== mel-46 – ATP-dependent RNA helicase, Caenorhabditis elegans [G5ED26] ==

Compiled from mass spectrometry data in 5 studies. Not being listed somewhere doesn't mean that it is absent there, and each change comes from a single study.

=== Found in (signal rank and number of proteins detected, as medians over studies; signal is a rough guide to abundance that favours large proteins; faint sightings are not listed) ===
* whole animal: no. 1800 of 6000 (1 study)
* young adult: no. 2900 of 5200 (2 studies, 2500 to 3400)

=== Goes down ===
* UV-B (60 mJ/cm2, 6 h) vs mock treatment — whole L1 larvae of Caenorhabditis elegans (wild type N2) — 1.6-fold (n=5)

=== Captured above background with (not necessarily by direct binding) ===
* DAF-16::TurboID pull-down vs control line pull-down, wild-type background — streptavidin pull-downs of biotinylated proteins from whole Caenorhabditis elegans animals — quantified only in DAF-16 wild type (n=3)
* DAF-16::TurboID pull-down in daf-2(e1370) vs control line pull-down — streptavidin pull-downs of biotinylated proteins from whole Caenorhabditis elegans animals — quantified only in DAF-16 daf-2 (n=3)